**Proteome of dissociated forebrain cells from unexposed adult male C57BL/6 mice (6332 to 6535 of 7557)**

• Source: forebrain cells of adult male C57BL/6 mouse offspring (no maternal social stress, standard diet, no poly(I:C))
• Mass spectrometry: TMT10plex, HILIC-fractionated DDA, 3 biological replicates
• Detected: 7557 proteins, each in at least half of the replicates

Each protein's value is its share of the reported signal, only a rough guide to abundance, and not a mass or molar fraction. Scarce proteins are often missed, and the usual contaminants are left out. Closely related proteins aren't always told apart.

gene	accession	protein	share (ppm)
Wdsub1	Q9D0I6	WD repeat, SAM and U-box domain-containing protein 1	8.2
Tbl3	Q8C4J7	Transducin beta-like protein 3	8.2
Rfx5	Q9JL61	DNA-binding protein Rfx5	8.2
Psen1	P49769	Presenilin-1	8.2
Phaf1	Q922R1	Phagosome assembly factor 1	8.2
Ift46	Q9DB07	Intraflagellar transport protein 46 homolog	8.2
Mrps6	P58064	Small ribosomal subunit protein bS6m	8.2
Dtnbp1	Q91WZ8	Dysbindin	8.2
Frmpd4	A2AFR3	FERM and PDZ domain-containing protein 4	8.2
Yju2	Q9D6J3	Splicing factor YJU2	8.2
Tubgcp5	Q8BKN5	Gamma-tubulin complex component 5	8.1
Nod1	Q8BHB0	Nucleotide-binding oligomerization domain-containing protein 1	8.1
Atg2a	Q6P4T0	Autophagy-related protein 2 homolog A	8.1
Slc25a40	Q8BGP6	Mitochondrial glutathione transporter SLC25A40	8.1
Etfrf1	Q91V16	Electron transfer flavoprotein regulatory factor 1	8.1
Aga	Q64191	N(4)-(beta-N-acetylglucosaminyl)-L-asparaginase	8.1
Tefm	Q5SSK3	Transcription elongation factor, mitochondrial	8.1
Mrpl57	Q9CQF8	Large ribosomal subunit protein mL63	8.1
Sgk3	Q9ERE3	Serine/threonine-protein kinase Sgk3	8.1
Ptrhd1	D3Z4S3	Putative peptidyl-tRNA hydrolase PTRHD1	8.1
Sh3bp5l	Q99LH9	SH3 domain-binding protein 5-like	8.1
Qtrt1	Q9JMA2	Queuine tRNA-ribosyltransferase catalytic subunit 1	8.1
Ctdspl2	Q8BG15	CTD small phosphatase-like protein 2	8.1
Phospho1	Q8R2H9	Phosphoethanolamine/phosphocholine phosphatase	8.1
Wdr90	Q6ZPG2	WD repeat-containing protein 90	8.1
Kifc3	O35231	Kinesin-like protein KIFC3	8.1
Prdm2	A2A7B5	PR domain zinc finger protein 2	8
Med30	Q9CQI9	Mediator of RNA polymerase II transcription subunit 30	8
Syde1	Q9DBZ9	Rho GTPase-activating protein SYDE1	8
Elp5	Q99L85	Elongator complex protein 5	8
Tfe3	Q64092	Transcription factor E3	8
Arpp21	Q9DCB4	cAMP-regulated phosphoprotein 21	8
Slc39a4	Q78IQ7	Zinc transporter ZIP4	8
Sirt3	Q8R104	NAD-dependent protein deacetylase sirtuin-3	8
Orai1	Q8BWG9	Calcium release-activated calcium channel protein 1	8
Tmub1	Q9JMG3	Transmembrane and ubiquitin-like domain-containing protein 1	8
Exd2	Q8VEG4	Exonuclease 3'-5' domain-containing protein 2	8
Clcn2	Q9R0A1	Chloride channel protein 2	8
Intu	Q059U7	Protein inturned	8
Wdr77	Q99J09	Methylosome protein WDR77	8
Plxna2	P70207	Plexin-A2	8
Gmfg	Q9ERL7	Glia maturation factor gamma	8
Gpx8	Q9D7B7	Probable glutathione peroxidase 8	7.9
Sod3	O09164	Extracellular superoxide dismutase [Cu-Zn]	7.9
Card9	A2AIV8	Caspase recruitment domain-containing protein 9	7.9
Poglut2	Q9JHP7	Protein O-glucosyltransferase 2	7.9
Actn2	Q9JI91	Alpha-actinin-2	7.9
Rit2	P70425	GTP-binding protein Rit2	7.9
Ldhd	Q7TNG8	Probable D-lactate dehydrogenase, mitochondrial	7.9
Cacnb2	Q8CC27	Voltage-dependent L-type calcium channel subunit beta-2	7.9
Gpalpp1	Q69ZC8	GPALPP motifs-containing protein 1	7.9
Setdb1	O88974	Histone-lysine N-methyltransferase SETDB1	7.9
Ids	Q08890	Iduronate 2-sulfatase	7.9
Tle1/Tle2	Q62440	Transducin-like enhancer protein 1	7.9
Drc3	Q9D5E4	Dynein regulatory complex subunit 3	7.9
Znf385a	Q8VD12	Zinc finger protein 385A	7.9
Prpf18	Q8BM39	Pre-mRNA-splicing factor 18	7.9
Nxt2	Q3UNA4	NTF2-related export protein 2	7.8
Setd1b	Q8CFT2	Histone-lysine N-methyltransferase SETD1B	7.8
Uqcc4	Q6RUT7	Ubiquinol-cytochrome c reductase complex assembly factor 4	7.8
Pde1c	Q64338	Dual specificity calcium/calmodulin-dependent 3',5'-cyclic nucleotide phosphodiesterase 1C	7.8
Wdfy4	E9Q2M9	WD repeat- and FYVE domain-containing protein 4	7.8
Cep78	Q6IRU7	Centrosomal protein of 78 kDa	7.8
Srpk1	O70551	SRSF protein kinase 1	7.8
Abhd2	Q9QXM0	Monoacylglycerol lipase ABHD2	7.8
Cant1	Q8VCF1	Soluble calcium-activated nucleotidase 1	7.8
Katnip	Q8C753	Katanin-interacting protein	7.8
Ociad2	Q9D8W7	OCIA domain-containing protein 2	7.8
Tmem181a	Q3U3W2	Transmembrane protein 181A	7.8
Rabif	Q91X96	Guanine nucleotide exchange factor MSS4	7.8
Tsc22d3	Q9Z2S7	TSC22 domain family protein 3	7.8
C9orf72	Q6DFW0	Guanine nucleotide exchange factor C9orf72 homolog	7.8
Tmem94	Q7TSH8	Transmembrane protein 94	7.8
Dzip3	Q7TPV2	E3 ubiquitin-protein ligase DZIP3	7.8
Xpr1	Q9Z0U0	Solute carrier family 53 member 1	7.7
Nubp2	Q9R061	Cytosolic Fe-S cluster assembly factor NUBP2	7.7
Slc25a53	E9PZF7	Solute carrier family 25, member 53	7.7
Tgs1	Q923W1	Trimethylguanosine synthase	7.7
Foxp1	P58462	Forkhead box protein P1	7.7
Map3k11	Q80XI6	Mitogen-activated protein kinase kinase kinase 11	7.7
Cep68	Q8C0D9	Centrosomal protein of 68 kDa	7.7
Lpar1	P61793	Lysophosphatidic acid receptor 1	7.7
Hsbp1	Q9CQZ1	Heat shock factor-binding protein 1	7.7
Stk11	Q9WTK7	Serine/threonine-protein kinase STK11	7.7
Surf2	P09926	Surfeit locus protein 2	7.7
Abca7	Q91V24	ATP-binding cassette sub-family A member 7	7.7
Kxd1	E9Q4P0	KxDL motif-containing protein 1	7.7
Stambpl1	Q76N33	AMSH-like protease	7.7
Emsy	Q8BMB0	BRCA2-interacting transcriptional repressor EMSY	7.7
Cir1	Q9DA19	Corepressor interacting with RBPJ 1	7.7
Tmem163	Q8C996	Transmembrane protein 163	7.7
Paqr5	Q9DCU0	Membrane progestin receptor gamma	7.7
Ankrd13d	Q6PD24	Ankyrin repeat domain-containing protein 13D	7.7
Syf2	Q9D198	Pre-mRNA-splicing factor SYF2	7.6
Slc16a2	O70324	Monocarboxylate transporter 8	7.6
Dgki	D3YWQ0	Diacylglycerol kinase iota	7.6
Pank2	Q7M753	Pantothenate kinase 2, mitochondrial	7.6
Slc29a3	Q99P65	Equilibrative nucleoside transporter 3	7.6
Frmpd2	A0A140LI67	FERM and PDZ domain-containing protein 2	7.6
Ssh1	Q76I79	Protein phosphatase Slingshot homolog 1	7.6
Bfar	Q8R079	Bifunctional apoptosis regulator	7.6
Mark4	Q8CIP4	MAP/microtubule affinity-regulating kinase 4	7.6
Msh3	P13705	DNA mismatch repair protein Msh3	7.6
Rab3ip	Q68EF0	Rab-3A-interacting protein	7.6
Nlgn3	Q8BYM5	Neuroligin-3	7.6
Pwwp3a	Q6DID5	PWWP domain-containing DNA repair factor 3A	7.6
Pdzd2	E9Q1M1	PDZ domain-containing protein 2	7.6
Lair1	Q8BG84	Leukocyte-associated immunoglobulin-like receptor 1	7.5
Iqsec2	Q5DU25	IQ motif and SEC7 domain-containing protein 2	7.5
Vsig10	D3YX43	V-set and immunoglobulin domain-containing protein 10	7.5
Cul9	Q80TT8	Cullin-9	7.5
Akap11	E9Q777	A kinase anchor protein 11	7.5
Sumf1	Q8R0F3	Formylglycine-generating enzyme	7.5
Nup42	Q8CIC2	Nucleoporin NUP42	7.5
Ring1	O35730	E3 ubiquitin-protein ligase RING1	7.5
Fcrl2	Q9EQY5	Fc receptor like 2	7.5
Srek1	Q8BZX4	Splicing regulatory glutamine/lysine-rich protein 1	7.5
Cacna1e	Q61290	Voltage-dependent R-type calcium channel subunit alpha-1E	7.5
Txlng	Q8BHN1	Gamma-taxilin	7.5
Mvb12b	Q6KAU4	Multivesicular body subunit 12B	7.5
Cdk2ap1/Cdk2ap2	O35207	Cyclin-dependent kinase 2-associated protein 1	7.5
Nol11	Q8BJW5	Nucleolar protein 11	7.5
Gipc3	Q8R5M0	PDZ domain-containing protein GIPC3	7.5
Polr2l	P62876	DNA-directed RNA polymerases I, II, and III subunit RPABC5	7.5
Bicd1	Q8BR07	Protein bicaudal D homolog 1	7.5
Rps6kb1	Q8BSK8	Ribosomal protein S6 kinase beta-1	7.5
Atp11b	Q6DFW5	Phospholipid-transporting ATPase IF	7.5
Trim41	Q5NCC3	E3 ubiquitin-protein ligase TRIM41	7.4
Meak7	Q8K0P3	MTOR-associated protein MEAK7	7.4
Rtl8b	Q9D1F0	CAAX box 1 homolog A (Human)	7.4
Srfbp1	Q9CZ91	Serum response factor-binding protein 1	7.4
Efcab2	Q9CQ46	Dynein regulatory complex protein 8	7.4
Dcaf5	Q80T85	DDB1- and CUL4-associated factor 5	7.4
Lca5	Q80ST9	Lebercilin	7.4
Sap130	Q8BIH0	Histone deacetylase complex subunit SAP130	7.4
Mrps16	Q9CPX7	Small ribosomal subunit protein bS16m	7.4
Actbl2	Q8BFZ3	Beta-actin-like protein 2	7.4
Znf622	Q91VY9	Cytoplasmic 60S subunit biogenesis factor ZNF622	7.4
Nbr1	P97432	Next to BRCA1 gene 1 protein	7.4
Chd1	P40201	Chromodomain-helicase-DNA-binding protein 1	7.4
Sox6	P40645	Transcription factor SOX-6	7.4
Ttll7	A4Q9F0	Tubulin polyglutamylase TTLL7	7.3
Nudt19	P11930	Acyl-coenzyme A diphosphatase NUDT19	7.3
Ppp1r1a	Q9ERT9	Protein phosphatase 1 regulatory subunit 1A	7.3
Kcnab1	P63143	Voltage-gated potassium channel subunit beta-1	7.3
Pus1	Q9WU56	Pseudouridylate synthase 1 homolog	7.3
Agpat2	Q8K3K7	1-acyl-sn-glycerol-3-phosphate acyltransferase beta	7.3
Actr6	Q9D864	Actin-related protein 6	7.3
Dnah3	Q8BW94	Dynein axonemal heavy chain 3	7.3
Entpd6	Q3U0P5	Ectonucleoside triphosphate diphosphohydrolase 6	7.3
Bmi1	P25916	Polycomb complex protein BMI-1	7.3
Rapgef6	A0A5F8MPT3	Rap guanine nucleotide exchange factor (GEF) 6	7.3
Chka	O54804	Choline kinase alpha	7.3
Ifnar2	O35664	Interferon alpha/beta receptor 2	7.3
Arap2	Q8BZ05	Arf-GAP with Rho-GAP domain, ANK repeat and PH domain-containing protein 2	7.3
Tmprss13	Q5U405	Transmembrane protease serine 13	7.3
Fadd	Q61160	FAS-associated death domain protein	7.3
Rgl2	Q61193	Ral guanine nucleotide dissociation stimulator-like 2	7.2
Baz1a	O88379	Bromodomain adjacent to zinc finger domain protein 1A	7.2
Itga8	A2ARA8	Integrin alpha-8	7.2
Myo10	F8VQB6	Unconventional myosin-X	7.2
Gramd2b	Q6PEM6	GRAM domain-containing protein 2B	7.2
Fbxo11	Q7TPD1	F-box only protein 11	7.2
Dlc1	Q9R0Z9	Rho GTPase-activating protein 7	7.2
Khnyn	Q80U38	Protein KHNYN	7.2
Ston1	Q8CDJ8	Stonin-1	7.2
Gypc	Q78HU7	Glycophorin-C	7.2
Snx16	Q8C080	Sorting nexin-16	7.2
Ptcd1	Q8C2E4	Pentatricopeptide repeat-containing protein 1, mitochondrial	7.2
Mpzl1	Q3TEW6	Myelin protein zero-like protein 1	7.2
Clock	O08785	Circadian locomoter output cycles protein kaput	7.2
Med6	Q921D4	Mediator of RNA polymerase II transcription subunit 6	7.2
Itpka	Q8R071	Inositol-trisphosphate 3-kinase A	7.2
Cebpz	P53569	CCAAT/enhancer-binding protein zeta	7.1
Fam171a1	A2ATL1	Family with sequence similarity 171, member A1	7.1
Rbl2	Q64700	Retinoblastoma-like protein 2	7.1
Grk6/Grk5	O70293	G protein-coupled receptor kinase 6	7.1
Abcb6	Q9DC29	ATP-binding cassette sub-family B member 6	7.1
P3h3	Q8CG70	Prolyl 3-hydroxylase 3	7.1
Atpaf2	Q91YY4	ATP synthase mitochondrial F1 complex assembly factor 2	7.1
Slc2a5	Q9WV38	Solute carrier family 2, facilitated glucose transporter member 5	7.1
Nkap/Nkapl	Q9D0F4	NF-kappa-B-activating protein	7.1
Selplg	Q62170	P-selectin glycoprotein ligand 1	7.1
Stab1	Q8R4Y4	Stabilin-1	7.1
Ptges	Q9JM51	Prostaglandin E synthase	7.1
Bud23	Q9CY21	18S rRNA (guanine-N(7))-methyltransferase	7.1
Armcx2	Q6A058	Armadillo repeat-containing X-linked protein 2	7.1
Gcc1	Q9D4H2	GRIP and coiled-coil domain-containing protein 1	7.1
Slc4a3	P16283	Anion exchange protein 3	7.1
Sqstm1	Q64337	Sequestosome-1	7
Pon1	P52430	Serum paraoxonase/arylesterase 1	7
Polr3b	P59470	DNA-directed RNA polymerase III subunit RPC2	7
Rhbdd2	Q8VEK2	Rhomboid domain-containing protein 2	7
Efcab14	Q8BGQ6	EF-hand calcium-binding domain-containing protein 14	7
Nudt13	Q8JZU0	NAD(P)H pyrophosphatase NUDT13, mitochondrial	7
Filip1	Q9CS72	Filamin-A-interacting protein 1	7
Arid4b	A2CG63	AT-rich interactive domain-containing protein 4B	7
Mtrfr	Q80VP5	Mitochondrial translation release factor in rescue	7
Txnrd3	Q99MD6	Thioredoxin reductase 3	7
Cfap77	A0A087WRI3	Cilia- and flagella-associated protein 77	7
Sfxn2	Q925N2	Sideroflexin-2	7
Armc9	Q9D2I5	LisH domain-containing protein ARMC9	7
Zeb1	Q64318	Zinc finger E-box-binding homeobox 1	7
Zbtb14	Q08376	Zinc finger and BTB domain-containing protein 14	7